**Protein content of mouse brown adipose tissue measured by GeLC-MS spectral counting (rows 1–184 of 2587)**

Brown fat from healthy mice was extracted, run on SDS-PAGE, digested in gel and analysed by LC-MS/MS, and proteins are ranked by matched spectral counts. Brown adipocytes burn fatty acids in abundant mitochondria, and uncoupling protein 1 lets them release that energy as heat rather than ATP.

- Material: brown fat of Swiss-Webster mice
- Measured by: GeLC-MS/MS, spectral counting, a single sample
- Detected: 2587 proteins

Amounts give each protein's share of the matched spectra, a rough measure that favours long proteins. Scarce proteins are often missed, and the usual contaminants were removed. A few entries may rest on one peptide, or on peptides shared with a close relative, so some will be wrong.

1. Fasn – Fatty acid synthase [P19096]: 31000 ppm
2. Acaca – Acetyl-CoA carboxylase 1 [Q5SWU9]: 13000 ppm
3. Ahnak – AHNAK nucleoprotein isoform 1 [IPI00553798]: 12000 ppm
4. Acacb – Acetyl-CoA carboxylase 2 [E9Q4Z2]: 9100 ppm
5. Aco2 – Aconitate hydratase, mitochondrial [Q99KI0]: 8800 ppm
6. Dync1h1 – Cytoplasmic dynein 1 heavy chain 1 [Q9JHU4]: 8200 ppm
7. Acly – ATP-citrate synthase [Q91V92]: 7500 ppm
8. Acaa2 – 3-ketoacyl-CoA thiolase, mitochondrial [Q8BWT1]: 6900 ppm
9. Ogdh – 2-oxoglutarate dehydrogenase complex component E1 [Q60597]: 6800 ppm
10. Gpd1 – Glycerol-3-phosphate dehydrogenase [NAD(+)], cytoplasmic [P13707]: 6200 ppm
11. Ucp1 – Mitochondrial brown fat uncoupling protein 1 [P12242]: 5900 ppm
12. Acadvl – Very long-chain specific acyl-CoA dehydrogenase, mitochondrial [P50544]: 5800 ppm
13. Tln1 – Talin-1 [P26039]: 5600 ppm
14. Cpt1b – Carnitine O-palmitoyltransferase 1, muscle isoform [Q924X2]: 5600 ppm
15. Hadha – Trifunctional enzyme subunit alpha, mitochondrial [Q8BMS1]: 5300 ppm
16. Cltc – Clathrin heavy chain 1 [Q68FD5]: 5200 ppm
17. Tkt – Transketolase [P40142]: 5100 ppm
18. Gpd2 – Glycerol-3-phosphate dehydrogenase, mitochondrial [Q64521]: 5000 ppm
19. Sdha – Succinate dehydrogenase [ubiquinone] flavoprotein subunit, mitochondrial [Q8K2B3]: 4700 ppm
20. Plin – perilipin [IPI00223783]: 4500 ppm
21. Vps13c – Intermembrane lipid transfer protein VPS13C [Q8BX70]: 4400 ppm
22. Pkm2 – Pyruvate kinase isozymes M1/M2 [IPI00407130]: 4400 ppm
23. Hbb-b2 – Hemoglobin subunit beta-2 [P02089]: 4200 ppm
24. Spna2 – Spectrin alpha chain, brain [IPI00753793]: 4100 ppm
25. Pcx – Putative uncharacterized protein [IPI00114710]: 3800 ppm
26. Immt – MICOS complex subunit Mic60 [Q8CAQ8]: 3800 ppm
27. Hba-a2 – Putative uncharacterized protein [IPI00110658]: 3700 ppm
28. Fabp4 – Fatty acid-binding protein, adipocyte [P04117]: 3700 ppm
29. Hspd1 – 60 kDa heat shock protein, mitochondrial [P63038]: 3700 ppm
30. Hspa9 – Stress-70 protein, mitochondrial [P38647]: 3700 ppm
31. C3 – Complement C3 [P01027]: 3600 ppm
32. Hadhb – Trifunctional enzyme subunit beta, mitochondrial [Q99JY0]: 3600 ppm
33. Acsl1 – Long-chain-fatty-acid--CoA ligase 1 [P41216]: 3600 ppm
34. Atp2a1 – Sarcoplasmic/endoplasmic reticulum calcium ATPase 1 [Q8R429]: 3500 ppm
35. Spnb2 – Spectrin beta chain, brain 1 [IPI00121892]: 3500 ppm
36. Hbb-b1 – Hemoglobin subunit beta-1 [P02088]: 3500 ppm
37. Trf – Serotransferrin [IPI00139788]: 3400 ppm
38. Pzp – Pregnancy zone protein [Q61838]: 3400 ppm
39. Hsp90ab1 – Heat shock protein HSP 90-beta [P11499]: 3400 ppm
40. Sucla2 – Succinate--CoA ligase [ADP-forming] subunit beta, mitochondrial [Q9Z2I9]: 3400 ppm
41. Mdh2 – Malate dehydrogenase, mitochondrial [P08249]: 3300 ppm
42. Flna – Filamin-A [Q8BTM8]: 3300 ppm
43. Hspg2 – Basement membrane-specific heparan sulfate proteoglycan core protein [Q05793]: 3100 ppm
44. Cs – Citrate synthase, mitochondrial [Q9CZU6]: 3100 ppm
45. Slc25a4 – ADP/ATP translocase 1 [P48962]: 3000 ppm
46. Ndufs1 – NADH-ubiquinone oxidoreductase 75 kDa subunit, mitochondrial [Q91VD9]: 3000 ppm
47. Serpina3k – Serine protease inhibitor A3K [P07759]: 3000 ppm
48. Etfa – Electron transfer flavoprotein subunit alpha, mitochondrial [Q99LC5]: 2900 ppm
49. Hadh – Hydroxyacyl-coenzyme A dehydrogenase, mitochondrial [Q61425]: 2900 ppm
50. Dld – Dihydrolipoyl dehydrogenase, mitochondrial [O08749]: 2800 ppm
51. Aldoa – Fructose-bisphosphate aldolase A [P05064]: 2800 ppm
52. Eef1a1 – Elongation factor 1-alpha 1 [P10126]: 2800 ppm
53. Ces3 – Carboxylesterase 3 [IPI00387289]: 2800 ppm
54. Myh9 – Myosin-9 [Q8VDD5]: 2700 ppm
55. Hspa8 – Heat shock cognate 71 kDa protein [P63017]: 2700 ppm
56. LOC100044223 – Alpha-enolase [IPI00462072]: 2700 ppm
57. Gm3200 – similar to Glyceraldehyde-3-phosphate dehydrogenase [IPI00271869]: 2700 ppm
58. Tuba1a – Tubulin alpha-1A chain [P68369]: 2500 ppm
59. Eef2 – Elongation factor 2 [P58252]: 2500 ppm
60. Acadl – Long-chain specific acyl-CoA dehydrogenase, mitochondrial [P51174]: 2500 ppm
61. Vcl – Vinculin [Q64727]: 2500 ppm
62. Uqcrc1 – Cytochrome b-c1 complex subunit 1, mitochondrial [Q9CZ13]: 2500 ppm
63. Car3 – Carbonic anhydrase 3 [IPI00221890]: 2500 ppm
64. Tubb2b – Tubulin beta-2B chain [Q9CWF2]: 2400 ppm
65. Lrpprc – Leucine-rich PPR motif-containing protein, mitochondrial [Q6PB66]: 2400 ppm
66. 1300010F03Rik – Uncharacterized protein KIAA0564 homolog [IPI00850133]: 2400 ppm
67. Atp5b – ATP synthase subunit beta, mitochondrial [IPI00468481]: 2300 ppm
68. Cpt2 – Carnitine O-palmitoyltransferase 2, mitochondrial [P52825]: 2300 ppm
69. Pcca – Propionyl-CoA carboxylase alpha chain, mitochondrial [Q91ZA3]: 2200 ppm
70. Lipe – Hormone-sensitive lipase [P54310]: 2200 ppm
71. Mug1 – Murinoglobulin-1 [P28665]: 2200 ppm
72. Etfdh – Electron transfer flavoprotein-ubiquinone oxidoreductase, mitochondrial [Q921G7]: 2200 ppm
73. Vps13a – Intermembrane lipid transfer protein VPS13A [Q5H8C4]: 2100 ppm
74. Acadm – Medium-chain specific acyl-CoA dehydrogenase, mitochondrial [P45952]: 2100 ppm
75. Flnb – Filamin-B [Q80X90]: 2100 ppm
76. Vcp – Transitional endoplasmic reticulum ATPase [Q01853]: 2100 ppm
77. Hspa5 – Endoplasmic reticulum chaperone BiP [P20029]: 2100 ppm
78. 1300001I01Rik – hypothetical protein LOC74148 [IPI00347394]: 2000 ppm
79. Agl – amylo-1,6-glucosidase, 4-alpha-glucanotransferase [IPI00662244]: 2000 ppm
80. Fh1 – Fumarate hydratase, mitochondrial [IPI00129928]: 2000 ppm
81. Anxa6 – Annexin A6 [P14824]: 2000 ppm
82. Pgk1 – Phosphoglycerate kinase 1 [P09411]: 2000 ppm
83. Oplah – 5-oxoprolinase [Q8K010]: 1900 ppm
84. Uqcrfs1 – Cytochrome b-c1 complex subunit Rieske, mitochondrial [Q9CR68]: 1900 ppm
85. Ckm – Creatine kinase M-type [P07310]: 1900 ppm
86. Tln2 – Talin-2 [Q71LX4]: 1900 ppm
87. Cspg4 – Chondroitin sulfate proteoglycan 4 [Q8VHY0]: 1900 ppm
88. Uba1 – Ubiquitin-like modifier-activating enzyme 1 [Q02053]: 1900 ppm
89. Dlat – Dihydrolipoyllysine-residue acetyltransferase component of pyruvate dehydrogenase complex, mitochondrial [Q8BMF4]: 1900 ppm
90. Ubr4 – E3 ubiquitin-protein ligase UBR4 [A2AN08]: 1900 ppm
91. Itpr1 – Inositol 1,4,5-trisphosphate-gated calcium channel ITPR1 [P11881]: 1900 ppm
92. Utrn – utrophin [IPI00353420]: 1900 ppm
93. Uqcrc2 – Cytochrome b-c1 complex subunit 2, mitochondrial [Q9DB77]: 1900 ppm
94. Opa1 – Dynamin-like GTPase OPA1, mitochondrial [P58281]: 1800 ppm
95. Pygl – Glycogen phosphorylase, liver form [Q9ET01]: 1800 ppm
96. Ldha – L-lactate dehydrogenase A chain [P06151]: 1800 ppm
97. Aoc3 – Amine oxidase [copper-containing] 3 [O70423]: 1800 ppm
98. Atp5a1 – ATP synthase subunit alpha, mitochondrial [IPI00130280]: 1800 ppm
99. Mccc1 – Methylcrotonoyl-CoA carboxylase subunit alpha, mitochondrial [Q99MR8]: 1800 ppm
100. Hsp90b1 – Endoplasmin [P08113]: 1700 ppm
101. Decr1 – 2,4-dienoyl-CoA reductase [(3E)-enoyl-CoA-producing], mitochondrial [Q9CQ62]: 1700 ppm
102. Brp44 – Brain protein 44 [IPI00131896]: 1700 ppm
103. Es1 – Liver carboxylesterase N [IPI00138342]: 1700 ppm
104. Hk2 – Hexokinase-2 [O08528]: 1700 ppm
105. Ndufs2 – NADH dehydrogenase [ubiquinone] iron-sulfur protein 2, mitochondrial [Q91WD5]: 1600 ppm
106. Pygm – Glycogen phosphorylase, muscle form [Q9WUB3]: 1600 ppm
107. Pdha1 – Pyruvate dehydrogenase E1 component subunit alpha, somatic form, mitochondrial [P35486]: 1600 ppm
108. Copa – Coatomer subunit alpha [Q8CIE6]: 1600 ppm
109. Ehd2 – EH domain-containing protein 2 [Q8BH64]: 1600 ppm
110. Etfb – Electron transfer flavoprotein subunit beta [Q9DCW4]: 1600 ppm
111. Plec1 – Plectin-1 [IPI00400215]: 1600 ppm
112. Idh2 – Isocitrate dehydrogenase [NADP], mitochondrial [P54071]: 1600 ppm
113. Ldhb – L-lactate dehydrogenase B chain [P16125]: 1600 ppm
114. Slc25a5 – ADP/ATP translocase 2 [P51881]: 1600 ppm
115. Acat1 – Acetyl-CoA acetyltransferase, mitochondrial [Q8QZT1]: 1600 ppm
116. Aco1 – Cytoplasmic aconitate hydratase [P28271]: 1500 ppm
117. Apob – Apolipoprotein B-100 [E9Q414]: 1500 ppm
118. Pfkl – ATP-dependent 6-phosphofructokinase, liver type [P12382]: 1500 ppm
119. Iqgap1 – Ras GTPase-activating-like protein IQGAP1 [Q9JKF1]: 1500 ppm
120. Lonp1 – Lon protease homolog, mitochondrial [Q8CGK3]: 1500 ppm
121. Usp9x – Ubiquitin carboxyl-terminal hydrolase 9X [P70398]: 1500 ppm
122. Serpina1c – Alpha-1-antitrypsin 1-3 [Q00896]: 1500 ppm
123. Idh3b – Tumor-related protein [IPI00126635]: 1500 ppm
124. Hsp90aa1 – Heat shock protein HSP 90-alpha [P07901]: 1400 ppm
125. Cpamd8 – Murinoglobulin-2 [IPI00271262]: 1400 ppm
126. Hspa4 – Heat shock 70 kDa protein 4 [Q61316]: 1400 ppm
127. Pccb – Propionyl-CoA carboxylase beta chain, mitochondrial [Q99MN9]: 1400 ppm
128. COX2 – Cytochrome c oxidase subunit 2 [IPI00131176]: 1400 ppm
129. Macf1 – Microtubule-actin cross-linking factor 1 [IPI00229613]: 1400 ppm
130. Eprs – Bifunctional aminoacyl-tRNA synthetase [IPI00339916]: 1400 ppm
131. IPI00123176 – 37 kDa protein: 1400 ppm
132. Cycs – Cytochrome c, somatic [P62897]: 1400 ppm
133. Idh3g – Isocitrate dehydrogenase [NAD] subunit gamma 1, mitochondrial [P70404]: 1400 ppm
134. Gpi1 – Glucose-6-phosphate isomerase [IPI00228633]: 1400 ppm
135. Cyc1 – Cytochrome c1, heme protein, mitochondrial [Q9D0M3]: 1400 ppm
136. Idh3a – Isocitrate dehydrogenase [NAD] subunit alpha, mitochondrial [Q9D6R2]: 1400 ppm
137. Slc25a20 – Mitochondrial carnitine/acylcarnitine carrier protein [Q9Z2Z6]: 1400 ppm
138. Aldh6a1 – Methylmalonate-semialdehyde/malonate-semialdehyde dehydrogenase [acylating], mitochondrial [Q9EQ20]: 1300 ppm
139. Acads – Short-chain specific acyl-CoA dehydrogenase, mitochondrial [Q07417]: 1300 ppm
140. Suclg1 – Succinate--CoA ligase [ADP/GDP-forming] subunit alpha, mitochondrial [Q9WUM5]: 1300 ppm
141. Glud1 – Glutamate dehydrogenase 1, mitochondrial [P26443]: 1300 ppm
142. Pdhb – Pyruvate dehydrogenase E1 component subunit beta, mitochondrial [Q9D051]: 1300 ppm
143. Iars2 – Isoleucine--tRNA ligase, mitochondrial [Q8BIJ6]: 1300 ppm
144. Atp1a3 – Sodium/potassium-transporting ATPase subunit alpha-3 [Q6PIC6]: 1300 ppm
145. Itpr2 – Inositol 1,4,5-trisphosphate-gated calcium channel ITPR2 [Q9Z329]: 1300 ppm
146. Tnxb – Tenascin X [IPI00130794]: 1300 ppm
147. Tufm – Elongation factor Tu, mitochondrial [Q8BFR5]: 1300 ppm
148. Aifm1 – Apoptosis-inducing factor 1, mitochondrial [Q9Z0X1]: 1300 ppm
149. Ganab – Neutral alpha-glucosidase AB [Q8BHN3]: 1200 ppm
150. Atp1a2 – Sodium/potassium-transporting ATPase subunit alpha-2 [Q6PIE5]: 1200 ppm
151. Trap1 – Heat shock protein 75 kDa, mitochondrial [Q9CQN1]: 1200 ppm
152. Lamc1 – Laminin subunit gamma-1 [P02468]: 1200 ppm
153. Hsd17b4 – Peroxisomal multifunctional enzyme type 2 [P51660]: 1200 ppm
154. Acot11 – Acyl-coenzyme A thioesterase 11 [Q8VHQ9]: 1200 ppm
155. LOC100046684 – ES1 protein homolog, mitochondrial [IPI00133284]: 1200 ppm
156. Huwe1 – E3 ubiquitin-protein ligase HUWE1 [Q7TMY8]: 1200 ppm
157. Eif3a – Eukaryotic translation initiation factor 3 subunit A [P23116]: 1200 ppm
158. Actb – Actin, cytoplasmic 1 [P60710]: 1200 ppm
159. Acss1 – Acetyl-coenzyme A synthetase 2-like, mitochondrial [Q99NB1]: 1200 ppm
160. Letm1 – Mitochondrial proton/calcium exchanger protein [Q9Z2I0]: 1100 ppm
161. Ephx2 – Bifunctional epoxide hydrolase 2 [P34914]: 1100 ppm
162. Crat – Carnitine O-acetyltransferase [P47934]: 1100 ppm
163. S3-12 – Protein KIAA1881 [IPI00131113]: 1100 ppm
164. Tpi1 – Triosephosphate isomerase [P17751]: 1100 ppm
165. Ndufv1 – NADH dehydrogenase [ubiquinone] flavoprotein 1, mitochondrial [Q91YT0]: 1100 ppm
166. Ehd1 – EH domain-containing protein 1 [Q9WVK4]: 1100 ppm
167. Pfkm – ATP-dependent 6-phosphofructokinase, muscle type [P47857]: 1100 ppm
168. Echs1 – Enoyl-CoA hydratase, mitochondrial [Q8BH95]: 1100 ppm
169. Cp – Ceruloplasmin [Q61147]: 1100 ppm
170. Dlst – Dihydrolipoyllysine-residue succinyltransferase component of 2-oxoglutarate dehydrogenase complex, mitochondrial [Q9D2G2]: 1100 ppm
171. Pck1 – Phosphoenolpyruvate carboxykinase, cytosolic [GTP] [Q9Z2V4]: 1100 ppm
172. Fth1 – Ferritin heavy chain [P09528]: 1100 ppm
173. Fga – Fibrinogen alpha chain [E9PV24]: 1100 ppm
174. Actn4 – Alpha-actinin-4 [P57780]: 1100 ppm
175. Prdx5 – Peroxiredoxin-5, mitochondrial [P99029]: 1100 ppm
176. Hpx – Hemopexin [Q91X72]: 1100 ppm
177. Eno3 – Beta-enolase [P21550]: 1100 ppm
178. Atp2a2 – Sarcoplasmic/endoplasmic reticulum calcium ATPase 2 [O55143]: 1000 ppm
179. Ndufa10 – NADH dehydrogenase [ubiquinone] 1 alpha subcomplex subunit 10, mitochondrial [Q99LC3]: 1000 ppm
180. Dci – 3,2-trans-enoyl-CoA isomerase, mitochondrial [IPI00114416]: 1000 ppm
181. Por – NADPH--cytochrome P450 reductase [P37040]: 1000 ppm
182. Spna1 – Spectrin alpha chain, erythrocyte [IPI00323230]: 1000 ppm
183. Hsdl2 – Hydroxysteroid dehydrogenase-like protein 2 [Q2TPA8]: 1000 ppm
184. Dpysl2 – Dihydropyrimidinase-related protein 2 [O08553]: 1000 ppm

De novo lipogenesis enzymes lead the list (fatty acid synthase, both acetyl-CoA carboxylases, ATP-citrate lyase), together with fatty acid oxidation enzymes (Cpt1b, Acadvl, the trifunctional enzyme) and UCP1. Both glycerol-3-phosphate dehydrogenases of the glycerophosphate shuttle are prominent. Hemoglobin, complement C3, transferrin and pregnancy zone protein come from the tissue's rich blood supply.